**Amuc_1521 (site-specific DNA-methyltransferase (adenine-specific)) in Akkermansia muciniphila**

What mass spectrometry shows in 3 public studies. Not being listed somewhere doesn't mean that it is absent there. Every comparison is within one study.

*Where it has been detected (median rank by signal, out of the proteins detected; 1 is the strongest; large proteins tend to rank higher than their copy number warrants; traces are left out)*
- cultured cells: rank 630 of 1100 (2 studies, 240 to 1000)
- feces (Mus musculus with Bacteroides caecimuris with Akkermansia muciniphila): rank 2300 of 3900 (1 study)

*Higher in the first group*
- added Akkermansia muciniphila vs Bacteroides caecimuris alone, in control mice, in feces of gnotobiotic mice colonized with Bacteroides caecimuris: quantified only in wild type, +Akkermansia (n=6)